# dod-18, Downstream Of DAF-16 (Regulated by DAF-16) in Caenorhabditis elegans [Q18851]

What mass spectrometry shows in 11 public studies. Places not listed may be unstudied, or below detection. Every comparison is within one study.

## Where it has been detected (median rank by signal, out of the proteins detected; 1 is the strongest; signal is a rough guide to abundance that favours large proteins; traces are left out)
dauer larva [rank 1700 of 3100 (1 study)]
whole organism [rank 2500 of 4800 (2 studies, 2400 to 2600)]
whole animal [rank 3200 of 6000 (1 study)]
young adult [rank 3000 of 5200 (2 studies, 2700 to 3300)]
whole body [rank 3400 of 5100 (3 studies, 3100 to 3500)]

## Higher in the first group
adult day 10 vs adult day 1 — single whole adult Caenorhabditis elegans worms — 2× (n=10)
day 6 vs day 0, wild type — insoluble protein aggregates from Caenorhabditis elegans — 1.7× (n=3)
day 5 vs day 1 of adulthood, wild type — whole adult C. elegans worms — 2.3× (n=4)
tif-1A RNAi vs control RNAi at adult day 12 — whole adult Caenorhabditis elegans worms fed E. coli HT115 — 1.7× (n=5)

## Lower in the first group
L3 larvae (exiting dauer) vs dauer larvae — whole daf-2(e1370) mutant Caenorhabditis elegans larvae — 3.6× (n=3)